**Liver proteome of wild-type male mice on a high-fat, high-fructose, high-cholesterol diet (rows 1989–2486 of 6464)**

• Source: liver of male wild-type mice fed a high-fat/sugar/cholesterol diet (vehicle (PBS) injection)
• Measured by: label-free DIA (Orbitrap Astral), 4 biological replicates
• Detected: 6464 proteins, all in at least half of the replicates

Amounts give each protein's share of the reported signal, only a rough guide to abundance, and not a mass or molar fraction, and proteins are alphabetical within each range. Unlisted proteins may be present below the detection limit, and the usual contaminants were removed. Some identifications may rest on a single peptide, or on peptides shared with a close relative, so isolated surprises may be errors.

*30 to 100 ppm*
• Abcb10 – ATP-binding cassette sub-family B member 10, mitochondrial
• Acmsd – 2-amino-3-carboxymuconate-6-semialdehyde decarboxylase
• Acsl4 – Long-chain-fatty-acid--CoA ligase 4
• Afdn – Afadin
• Ahcyl2 – Putative adenosylhomocysteinase 3
• Ap3b1 – AP-3 complex subunit beta-1
• Arl3 – ADP-ribosylation factor-like protein 3
• Atp13a1 – Endoplasmic reticulum transmembrane helix translocase
• Atp1b3 – Sodium/potassium-transporting ATPase subunit beta-3
• Atp6v1f – V-type proton ATPase subunit F
• Banf1 – Barrier-to-autointegration factor
• Bola1 – BolA-like protein 1
• Bst2 – Bone marrow stromal antigen 2
• C8a – Complement component C8 alpha chain
• Ckm – Creatine kinase M-type
• Clmn – Calmin
• Cnn2 – Calponin-2
• Cobll1 – Cordon-bleu protein-like 1
• Coro7 – Coronin-7
• Crk – Adapter molecule crk
• Csk – Tyrosine-protein kinase CSK
• Cwf19l1 – CWF19-like protein 1
• Dcps – m7GpppX diphosphatase
• Ddx6 – Probable ATP-dependent RNA helicase DDX6
• Dhx15 – ATP-dependent RNA helicase DHX15
• Diaph1 – Protein diaphanous homolog 1
• Dnah5 – Dynein axonemal heavy chain 5
• Dnajc19 – Mitochondrial import inner membrane translocase subunit TIM14
• Dync1i2 – Cytoplasmic dynein 1 intermediate chain 2
• Eea1 – Early endosome antigen 1
• Ei24 – Etoposide-induced protein 2.4
• Eif3m – Eukaryotic translation initiation factor 3 subunit M
• Emc4 – ER membrane protein complex subunit 4
• Epn1 – Epsin-1
• Ergic1 – Endoplasmic reticulum-Golgi intermediate compartment protein 1
• Erlin2 – Erlin-2
• Fam210a – Protein FAM210A
• Fbxo6 – F-box only protein 6
• Fcgr2 – Low affinity immunoglobulin gamma Fc region receptor II
• Fubp3 – Far upstream element (FUSE) binding protein 3
• Fxr2 – RNA-binding protein FXR2
• Gadd45gip1 – Large ribosomal subunit protein mL64
• Gatad2b – Transcriptional repressor p66-beta
• Hcfc1 – Host cell factor 1
• Herc4 – Probable E3 ubiquitin-protein ligase HERC4
• Hm13 – Signal peptide peptidase
• Hmox1 – Heme oxygenase 1
• Hnrnpul1 – Heterogeneous nuclear ribonucleoprotein U-like protein 1
• Htra2 – Serine protease HTRA2, mitochondrial
• Hypk – Huntingtin-interacting protein K
• Igbp1 – Immunoglobulin-binding protein 1
• Ighg3 – Ig gamma-3 chain C region
• Ilk – Scaffold protein ILK
• Itga1 – Integrin alpha-1
• Lamtor1 – Ragulator complex protein LAMTOR1
• Lpcat3 – Lysophospholipid acyltransferase 5
• Mapk3 – Mitogen-activated protein kinase 3
• Mapre3 – Microtubule-associated protein RP/EB family member 3
• Marcks – Myristoylated alanine-rich C-kinase substrate
• Metap1 – Methionine aminopeptidase 1
• Mrpl17 – Large ribosomal subunit protein bL17m
• Mrpl24 – Large ribosomal subunit protein uL24m
• Mrpl37 – Large ribosomal subunit protein mL37
• Mrpl43 – Large ribosomal subunit protein mL43
• Mrps26 – Small ribosomal subunit protein mS26
• Mrps34 – Small ribosomal subunit protein mS34
• Mrps5 – Small ribosomal subunit protein uS5m
• Myh1 – Myosin-1
• Nhp2 – H/ACA ribonucleoprotein complex subunit 2
• Nlrx1 – NLR family member X1
• Nolc1 – Nucleolar and coiled-body phosphoprotein 1
• Palmd – Palmdelphin
• Pcmt1 – Protein-L-isoaspartate(D-aspartate) O-methyltransferase
• Pex6 – Peroxisomal ATPase PEX6
• Pik3ap1 – Phosphoinositide 3-kinase adapter protein 1
• Pla2g15 – Lysosomal phospholipase A and acyltransferase
• Plbd1 – Phospholipase B-like 1
• Plxnb2 – Plexin-B2
• Ppp1r12a – Protein phosphatase 1 regulatory subunit 12A
• Prpf3 – U4/U6 small nuclear ribonucleoprotein Prp3
• Prpf8 – Pre-mRNA-processing-splicing factor 8
• Prpsap2 – Phosphoribosyl pyrophosphate synthase-associated protein 2
• Ptrh2 – Peptidyl-tRNA hydrolase 2, mitochondrial
• Rab5a – Ras-related protein Rab-5A
• Rangap1 – Ran GTPase-activating protein 1
• Rbm3 – RNA-binding protein 3
• Rhog – Rho-related GTP-binding protein RhoG
• Rpl22l1 – Ribosomal protein eL22-like 1
• Scamp3 – Secretory carrier-associated membrane protein 3
• Sec11a – Signal peptidase complex catalytic subunit SEC11A
• Sec23b – Protein transport protein Sec23B
• Sec23ip – SEC23-interacting protein
• Selenof – Selenoprotein F
• Sepsecs – O-phosphoseryl-tRNA(Sec) selenium transferase
• Serpinh1 – Serpin H1
• Shtn1 – Shootin-1
• Slc25a21 – Mitochondrial 2-oxodicarboxylate carrier
• Slc29a1 – Equilibrative nucleoside transporter 1
• Slc6a13 – Sodium- and chloride-dependent GABA transporter 2
• Slmap – Sarcolemmal membrane-associated protein
• Snrpg – Small nuclear ribonucleoprotein G
• Snx6 – Sorting nexin-6
• Tagln – Transgelin
• Tbcb – Tubulin-folding cofactor B
• Tcea1 – Transcription elongation factor A protein 1
• Tdh – L-threonine 3-dehydrogenase, mitochondrial
• Tha1 – L-threonine aldolase
• Tial1 – Nucleolysin TIAR
• Tinagl1 – Tubulointerstitial nephritis antigen-like
• Tm9sf3 – Transmembrane 9 superfamily member 3
• Tm9sf4 – Transmembrane 9 superfamily member 4
• Tmem11 – Transmembrane protein 11, mitochondrial
• Tmem33 – Transmembrane protein 33
• Tpr – Nucleoprotein TPR
• Trappc3 – Trafficking protein particle complex subunit 3
• Tsfm – Elongation factor Ts, mitochondrial
• Ubap2l – Ubiquitin-associated protein 2-like
• Ube3a – Ubiquitin-protein ligase E3A
• Wars1 – Tryptophan--tRNA ligase, cytoplasmic
• Yars2 – Tyrosine--tRNA ligase, mitochondrial
• Zc3h18 – Zinc finger CCCH domain-containing protein 18

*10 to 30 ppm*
• Abcb7 – Iron-sulfur clusters transporter ABCB7, mitochondrial
• Abhd12 – Lysophosphatidylserine lipase ABHD12
• Abhd16a – Phosphatidylserine lipase ABHD16A
• Abracl – Costars family protein ABRACL
• Abraxas2 – BRISC complex subunit Abraxas 2
• Acot4 – Peroxisomal succinyl-coenzyme A thioesterase
• Acot7 – Cytosolic acyl coenzyme A thioester hydrolase
• Acp5 – Tartrate-resistant acid phosphatase type 5
• Actbl2 – Beta-actin-like protein 2
• Actr1a – Alpha-centractin
• Adh7 – All-trans-retinol dehydrogenase [NAD(+)] ADH7
• Adpgk – ADP-dependent glucokinase
• Adsl – Adenylosuccinate lyase
• Adss1 – Adenylosuccinate synthetase isozyme 1
• Afg3l1 – Mitochondrial inner membrane m-AAA protease component AFG3L1
• Akt1s1 – Proline-rich AKT1 substrate 1
• Alyref – THO complex subunit 4
• Amfr – E3 ubiquitin-protein ligase AMFR
• Ankrd35 – Ankyrin repeat domain 35
• Ap1g1 – AP-1 complex subunit gamma-1
• Ap3s1 – AP-3 complex subunit sigma-1
• Apip – Methylthioribulose-1-phosphate dehydratase
• Appl1 – DCC-interacting protein 13-alpha
• Arhgap1 – Rho GTPase-activating protein 1
• Arl8a – ADP-ribosylation factor-like protein 8A
• Aspscr1 – Tether containing UBX domain for GLUT4
• Atp5mc2 – ATP synthase F(0) complex subunit C2, mitochondrial
• Atp6v1c1 – V-type proton ATPase subunit C 1
• Atxn2 – Ataxin-2
• Atxn2l – Ataxin-2-like protein
• Babam1 – BRISC and BRCA1-A complex member 1
• Bag5 – BAG family molecular chaperone regulator 5
• Bag6 – Large proline-rich protein BAG6
• Bche – Cholinesterase
• Bclaf1 – Bcl-2-associated transcription factor 1
• Bid – BH3-interacting domain death agonist
• Bles03 – UPF0696 protein C11orf68 homolog
• Bola2 – BolA-like protein 2
• Brcc3 – Lys-63-specific deubiquitinase BRCC36
• Bri3bp – BRI3-binding protein
• Bub3 – Mitotic checkpoint protein BUB3
• C9 – Complement component C9
• Casp3 – Caspase-3
• Casp8 – Caspase-8
• Cavin2 – Caveolae-associated protein 2
• Cbx1 – Chromobox protein homolog 1
• Ccar1 – Cell division cycle and apoptosis regulator protein 1
• Ccdc25 – Coiled-coil domain-containing protein 25
• Cd164 – Sialomucin core protein 24
• Cd38 – ADP-ribosyl cyclase/cyclic ADP-ribose hydrolase 1
• Cd81 – CD81 antigen
• Cfhr4 – Complement factor H-related 4
• Cfi – Complement factor I
• Chd3 – Chromodomain helicase DNA binding protein 3
• Chmp2a – Charged multivesicular body protein 2a
• Chordc1 – Cysteine and histidine-rich domain-containing protein 1
• Chpt1 – Cholinephosphotransferase 1
• Ciapin1 – Anamorsin
• Cldn3 – Claudin-3
• Clns1a – Methylosome subunit pICln
• Clpb – Mitochondrial disaggregase
• Clptm1 – Putative lipid scramblase CLPTM1
• Cmc1 – COX assembly mitochondrial protein homolog
• Colgalt1 – Procollagen galactosyltransferase 1
• Commd2 – COMM domain-containing protein 2
• Coq5 – 2-methoxy-6-polyprenyl-1,4-benzoquinol methylase, mitochondrial
• Cox20 – Cytochrome c oxidase assembly protein COX20, mitochondrial
• Crabp2 – Cellular retinoic acid-binding protein 2
• Crat – Carnitine O-acetyltransferase
• Creld1 – Protein disulfide isomerase Creld1
• Crkl – Crk-like protein
• Csrp1 – Cysteine and glycine-rich protein 1
• Cul2 – Cullin-2
• Cul4a – Cullin-4A
• Cutc – Copper homeostasis protein cutC homolog
• Cyp4a14 – Cytochrome P450 4A14
• Cyp4a29 – Cytochrome P450, family 4, subfamily a, polypeptide 29
• Dap3 – Small ribosomal subunit protein mS29
• Dcaf11 – DDB1- and CUL4-associated factor 11
• Dcaf8 – DDB1- and CUL4-associated factor 8
• Dctn1 – Dynactin subunit 1
• Ddx19a – ATP-dependent RNA helicase DDX19A
• Ddx21 – Nucleolar RNA helicase 2
• Ddx46 – Probable ATP-dependent RNA helicase DDX46
• Dhcr24 – Delta(24)-sterol reductase
• Dhcr7 – 7-dehydrocholesterol reductase
• Dkc1 – H/ACA ribonucleoprotein complex subunit DKC1
• Dnajb12 – DnaJ homolog subfamily B member 12
• Dok7 – Protein Dok-7
• Drg2 – Developmentally-regulated GTP-binding protein 2
• Dsg2 – Desmoglein-2
• Dsp – Desmoplakin
• Dtx1 – E3 ubiquitin-protein ligase DTX1
• Ear2 – Eosinophil cationic protein 2
• Ece1 – Endothelin-converting enzyme 1
• Ecsit – Evolutionarily conserved signaling intermediate in Toll pathway, mitochondrial
• Eef1e1 – Eukaryotic translation elongation factor 1 epsilon-1
• Eefsec – Selenocysteine-specific elongation factor
• Efl1 – Elongation factor-like GTPase 1
• Eif2b3 – Translation initiation factor eIF2B subunit gamma
• Eif4ebp1 – Eukaryotic translation initiation factor 4E-binding protein 1
• Emc1 – ER membrane protein complex subunit 1
• Epb41l2 – Band 4.1-like protein 2
• Eps15 – Epidermal growth factor receptor substrate 15
• Eps15l1 – Epidermal growth factor receptor substrate 15-like 1
• Ero1b – ERO1-like protein beta
• Esyt1 – Extended synaptotagmin-1
• Etfrf1 – Electron transfer flavoprotein regulatory factor 1
• Ezr – Ezrin
• F10 – Coagulation factor X
• Fads2 – Acyl-CoA 6-desaturase
• Fam114a2 – Protein FAM114A2
• Fam98a – Protein FAM98A
• Fam98b – Protein FAM98B
• Fkbp5 – Peptidyl-prolyl cis-trans isomerase FKBP5
• Flot1 – Flotillin-1
• Flot2 – Flotillin-2
• G6pdx – Glucose-6-phosphate 1-dehydrogenase X
• Gak – Cyclin-G-associated kinase
• Gapvd1 – GTPase-activating protein and VPS9 domain-containing protein 1
• Gar1 – H/ACA ribonucleoprotein complex subunit 1
• Gatd1 – Glutamine amidotransferase-like class 1 domain-containing protein 1
• Gbp4 – Guanylate-binding protein 4
• Gch1 – GTP cyclohydrolase 1
• Glb1 – Beta-galactosidase
• Gnai3 – Guanine nucleotide-binding protein G(i) subunit alpha-3
• Gng5 – Guanine nucleotide-binding protein G(I)/G(S)/G(O) subunit gamma-5
• Gns – N-acetylglucosamine-6-sulfatase
• Gpld1 – Phosphatidylinositol-glycan-specific phospholipase D
• Gprin3 – G protein-regulated inducer of neurite outgrowth 3
• Gspt2 – Eukaryotic peptide chain release factor GTP-binding subunit ERF3B
• H1-1 – Histone H1.1
• H2ac20/Hist2h2aa1 – Histone H2A type 2-C
• H2ax – Histone H2AX
• Hacd2 – Very-long-chain (3R)-3-hydroxyacyl-CoA dehydratase 2
• Hacd3 – Very-long-chain (3R)-3-hydroxyacyl-CoA dehydratase 3
• Hdac1 – Histone deacetylase 1
• Hnrnpa0 – Heterogeneous nuclear ribonucleoprotein A0
• Hnrnpdl – Heterogeneous nuclear ribonucleoprotein D-like
• Hras – GTPase HRas
• Hspa4l – Heat shock 70 kDa protein 4L
• Htatip2 – Protein HTATIP2
• Idnk – Probable gluconokinase
• Ighg1 – Ig gamma-1 chain C region, membrane-bound form
• Iglv1 – Ig lambda-1 chain V region
• Igtp – Immunity-related GTPase family M protein 3
• Ilf3 – Interleukin enhancer-binding factor 3
• Ilvbl – 2-hydroxyacyl-CoA lyase 2
• Inhca – Inhibitor of carbonic anhydrase
• Ipo5 – Importin-5
• Ipo7 – Importin-7
• Iqgap1 – Ras GTPase-activating-like protein IQGAP1
• Itga5 – Integrin alpha-5
• Itm2b – Integral membrane protein 2B
• Itsn1 – Intersectin-1
• Jchain – Immunoglobulin J chain
• Jpt2 – Jupiter microtubule associated homolog 2
• Kctd12 – BTB/POZ domain-containing protein KCTD12
• Kifbp – KIF-binding protein
• Klc4 – Kinesin light chain 4
• Klkb1 – Plasma kallikrein
• Kpna4 – Importin subunit alpha-3
• Lclat1 – Lysocardiolipin acyltransferase 1
• Ldah – Lipid droplet-associated hydrolase
• Lmf1 – Lipase maturation factor 1
• Lrrfip1 – Leucine-rich repeat flightless-interacting protein 1
• Lsm4 – U6 snRNA-associated Sm-like protein LSm4
• Luc7l2 – Putative RNA-binding protein Luc7-like 2
• Ly6e – Lymphocyte antigen 6E
• Lyn – Tyrosine-protein kinase Lyn
• Map2k1 – Dual specificity mitogen-activated protein kinase kinase 1
• Mcee – Methylmalonyl-CoA epimerase, mitochondrial
• Mcts1 – Malignant T-cell-amplified sequence 1
• Mdp1 – Magnesium-dependent phosphatase 1
• Mesd – LRP chaperone MESD
• Mien1 – Migration and invasion enhancer 1
• Mpp1 – 55 kDa erythrocyte membrane protein
• Mrpl1 – Large ribosomal subunit protein uL1m
• Mrpl14 – Large ribosomal subunit protein uL14m
• Mrpl15 – Large ribosomal subunit protein uL15m
• Mrpl18 – Large ribosomal subunit protein uL18m
• Mrpl38 – Large ribosomal subunit protein mL38
• Mrpl39 – Large ribosomal subunit protein mL39
• Mrpl41 – Large ribosomal subunit protein mL41
• Mrpl45 – Large ribosomal subunit protein mL45
• Mrpl46 – Large ribosomal subunit protein mL46
• Mrpl47 – Large ribosomal subunit protein uL29m
• Mrpl50 – Large ribosomal subunit protein mL50
• Mrpl53 – Large ribosomal subunit protein mL53
• Mrpl58 – Large ribosomal subunit protein mL62
• Mrpl9 – Large ribosomal subunit protein bL9m
• Mrps15 – Small ribosomal subunit protein uS15m
• Mrps27 – Small ribosomal subunit protein mS27
• Mrps28 – Small ribosomal subunit protein bS1m
• Mrps31 – Small ribosomal subunit protein mS31
• Mrps7 – Small ribosomal subunit protein uS7m
• Mta2 – Metastasis-associated protein MTA2
• Mtch1 – Mitochondrial carrier homolog 1
• Myo18a – Unconventional myosin-XVIIIa
• Nae1 – NEDD8-activating enzyme E1 regulatory subunit
• Nagk – N-acetyl-D-glucosamine kinase
• Nags – N-acetylglutamate synthase, mitochondrial
• Nasp – Nuclear autoantigenic sperm protein
• Nbas – Neuroblastoma amplified sequence
• Ndufaf1 – Complex I intermediate-associated protein 30, mitochondrial
• Nedd4 – E3 ubiquitin-protein ligase NEDD4
• Ngp – Neutrophilic granule protein
• Nif3l1 – NIF3-like protein 1
• Nln – Neurolysin, mitochondrial
• Nmi – N-myc-interactor
• Nnmt – Nicotinamide N-methyltransferase
• Npc1 – NPC intracellular cholesterol transporter 1
• Nptn – Neuroplastin
• Nt5c3a – Cytosolic 5'-nucleotidase 3A
• Nudt21 – Cleavage and polyadenylation specificity factor subunit 5
• Numb – Protein numb homolog
• Nup205 – Nucleoporin 205
• Nup93 – Nuclear pore complex protein Nup93
• Osbp – Oxysterol-binding protein 1
• Oxa1l – Mitochondrial inner membrane protein OXA1L
• Pabpn1 – Polyadenylate-binding protein 2
• Pafah1b1 – Platelet-activating factor acetylhydrolase IB subunit beta
• Pafah1b2 – Platelet-activating factor acetylhydrolase IB subunit alpha2
• Palb2 – Partner and localizer of BRCA2
• Palld – Palladin
• Paqr9 – Membrane progesterone receptor epsilon
• Parp3 – Protein mono-ADP-ribosyltransferase PARP3
• Parp9 – Protein mono-ADP-ribosyltransferase PARP9
• Pcmtd1 – Protein-L-isoaspartate O-methyltransferase domain-containing protein 1
• Pdk2 – [Pyruvate dehydrogenase (acetyl-transferring)] kinase isozyme 2, mitochondrial
• Pex1 – Peroxisomal ATPase PEX1
• Pex11a – Peroxisomal membrane protein 11A
• Pex39 – Peroxisomal biogenesis factor 39
• Pfas – Phosphoribosylformylglycinamidine synthase
• Pfdn1 – Prefoldin subunit 1
• Pfdn5 – Prefoldin subunit 5
• Pfdn6 – Prefoldin subunit 6
• Pfkfb1 – 6-phosphofructo-2-kinase/fructose-2,6-bisphosphatase 1
• Pfkl – ATP-dependent 6-phosphofructokinase, liver type
• Pgm2 – Phosphopentomutase
• Phkb – Phosphorylase b kinase regulatory subunit beta
• Phpt1 – 14 kDa phosphohistidine phosphatase
• Pitpna – Phosphatidylinositol transfer protein alpha isoform
• Pkp2 – Plakophilin-2
• Pla2g12b – Group XIIB secretory phospholipase A2-like protein
• Plbd2 – Putative phospholipase B-like 2
• Pld3 – 5'-3' exonuclease PLD3
• Pls1 – Plastin-1
• Pnn – Pinin
• Pnpla8 – Calcium-independent phospholipase A2-gamma
• Pol – LINE-1 retrotransposable element ORF2 protein
• Ppard – Peroxisome proliferator-activated receptor delta
• Ppm1g – Protein phosphatase 1G
• Ppp1cc – Serine/threonine-protein phosphatase PP1-gamma catalytic subunit
• Ppp1r12c – Protein phosphatase 1 regulatory subunit 12C
• Ppp2r5a – Serine/threonine-protein phosphatase 2A 56 kDa regulatory subunit alpha isoform
• Ppp2r5d – Serine/threonine-protein phosphatase 2A 56 kDa regulatory subunit
• Ppp5c – Serine/threonine-protein phosphatase 5
• Ppp6c – Serine/threonine-protein phosphatase 6 catalytic subunit
• Ppp6r3 – Serine/threonine-protein phosphatase 6 regulatory subunit 3
• Prkaca – cAMP-dependent protein kinase catalytic subunit alpha
• Prorsd1 – Prolyl-tRNA synthetase associated domain-containing protein 1
• Prpsap1 – Phosphoribosyl pyrophosphate synthase-associated protein 1
• Prrc2c – Protein PRRC2C
• Psip1 – PC4 and SFRS1-interacting protein
• Psmb9 – Proteasome subunit beta type-9
• Psmf1 – Proteasome inhibitor PI31 subunit
• Ptcd3 – Small ribosomal subunit protein mS39
• Ptges2 – Prostaglandin E synthase 2
• Ptpmt1 – Phosphatidylglycerophosphatase and protein-tyrosine phosphatase 1
• Ptpn11 – Tyrosine-protein phosphatase non-receptor type 11
• Pttg1ip – Pituitary tumor-transforming gene 1 protein-interacting protein
• Pxmp4 – Peroxisomal membrane protein 4
• Q5EBG8 – Uncharacterized protein C1orf50 homolog
• Q9CYS6 – Uncharacterized protein C2orf72 homolog
• Qki – KH domain-containing RNA-binding protein QKI
• Ranbp2 – E3 SUMO-protein ligase RanBP2
• Rbm25 – RNA-binding protein 25
• Rbm8a – RNA-binding protein 8A
• Rbpms – RNA-binding protein with multiple splicing
• Rbpms2 – RNA-binding protein with multiple splicing 2
• Rbx1 – E3 ubiquitin-protein ligase RBX1
• Rdh9 – Cis-retinol/androgen dehydrogenase type 3
• Rnaset2a/Rnaset2b – Ribonuclease T2-A
• Rp1 – Oxygen-regulated protein 1
• Rras – Ras-related protein R-Ras
• Ruvbl2 – RuvB-like 2
• Rxra – Retinoic acid receptor RXR-alpha
• S100a1 – Protein S100-A1
• S100a11 – Protein S100-A11
• Safb – Scaffold attachment factor B1
• Safb2 – Scaffold attachment factor B2
• Sco2 – Protein SCO2 homolog, mitochondrial
• Sdc1 – Syndecan-1
• Sdsl – Serine dehydratase-like
• Sel1l – Protein sel-1 homolog 1
• Septin11 – Septin-11
• Sf3b1 – Splicing factor 3B subunit 1
• Sf3b6 – Splicing factor 3B subunit 6
• Sh3bgrl3 – SH3 domain-binding glutamic acid-rich-like protein 3
• Sh3gl1 – Endophilin-A2
• Sirt2 – NAD-dependent protein deacetylase sirtuin-2
• Skic8 – Superkiller complex protein 8
• Slc25a23 – Mitochondrial adenyl nucleotide antiporter SLC25A23
• Slc25a45 – Solute carrier family 25 member 45
• Slc38a4 – Sodium-coupled neutral amino acid transporter 4
• Slc39a7 – Zinc transporter SLC39A7
• Slc3a2 – Amino acid transporter heavy chain SLC3A2
• Slc7a2 – Cationic amino acid transporter 2
• Slco2b1 – Solute carrier organic anion transporter family member 2B1
• Smim20 – Small integral membrane protein 20
• Snca – Alpha-synuclein
• Snrnp200 – U5 small nuclear ribonucleoprotein 200 kDa helicase
• Snrpc – U1 small nuclear ribonucleoprotein C
• Snrpf – Small nuclear ribonucleoprotein F
• Snx12 – Sorting nexin-12
• Soat2 – Sterol O-acyltransferase 2
• Sod3 – Extracellular superoxide dismutase [Cu-Zn]
• Sphk2 – Sphingosine kinase 2
• Sqstm1 – Sequestosome-1
• Sra1 – Steroid receptor RNA activator 1
• Srsf6 – Serine/arginine-rich splicing factor 6
• Ssb – Lupus La protein homolog
• Stard5 – StAR-related lipid transfer protein 5
• Stau1 – Double-stranded RNA-binding protein Staufen homolog 1
• Steap3 – Metalloreductase STEAP3
• Stim1 – Stromal interaction molecule 1
• Stk24 – Serine/threonine-protein kinase 24
• Stom – Stomatin
• Stpg2 – Sperm-tail PG-rich repeat-containing protein 2
• Stt3b – Dolichyl-diphosphooligosaccharide--protein glycosyltransferase subunit STT3B
• Stx4 – Syntaxin-4
• Stx7 – Syntaxin-7
• Sugt1 – Protein SGT1 homolog
• Sult1c2 – Sulfotransferase 1C2
• Taf6 – Transcription initiation factor TFIID subunit 6
• Tax1bp3 – Tax1-binding protein 3
• Tbc1d15 – TBC1 domain family member 15
• Tbl2 – Transducin beta-like protein 2
• Tex264 – Testis-expressed protein 264 homolog
• Thoc2 – THO complex subunit 2
• Thtpa – Thiamine-triphosphatase
• Tjp2 – Tight junction protein 2
• Tm9sf2 – Transmembrane 9 superfamily member 2
• Tmem135 – Transmembrane protein 135
• Tmx2 – Thioredoxin-related transmembrane protein 2
• Tnks1bp1 – 182 kDa tankyrase-1-binding protein
• Tns1 – Tensin-1
• Tns2 – Tensin-2
• Tollip – Toll-interacting protein
• Tom1 – Target of Myb1 membrane trafficking protein
• Tomm5 – Mitochondrial import receptor subunit TOM5 homolog
• Tomm6 – Mitochondrial import receptor subunit TOM6 homolog
• Tpk1 – Thiamine pyrophosphokinase 1
• Trim25 – E3 ubiquitin/ISG15 ligase TRIM25
• Tsn – Translin
• Txndc15 – Thioredoxin domain-containing protein 15
• Uba5 – Ubiquitin-like modifier-activating enzyme 5
• Ube2z – Ubiquitin-conjugating enzyme E2 Z
• Ubl4a – Ubiquitin-like protein 4A
• Ubqln2 – Ubiquilin-2
• Ubr4 – E3 ubiquitin-protein ligase UBR4
• Usp24 – Ubiquitin carboxyl-terminal hydrolase 24
• Usp9x – Ubiquitin carboxyl-terminal hydrolase 9X
• Vbp1 – Prefoldin subunit 3
• Vkorc1l1 – Vitamin K epoxide reductase complex subunit 1-like protein 1
• Vps25 – Vacuolar protein-sorting-associated protein 25
• Vta1 – Vacuolar protein sorting-associated protein VTA1 homolog
• Vti1b – Vesicle transport through interaction with t-SNAREs homolog 1B
• Washc1 – WASH complex subunit 1
• Wbp2 – WW domain-binding protein 2
• Wdr11 – WD repeat-containing protein 11
• Wdr91 – WD repeat-containing protein 91
• Xpnpep3 – Xaa-Pro aminopeptidase 3
• Xrn2 – 5'-3' exoribonuclease 2
• Ythdf3 – YTH domain-containing family protein 3
• Zc3h15 – Zinc finger CCCH domain-containing protein 15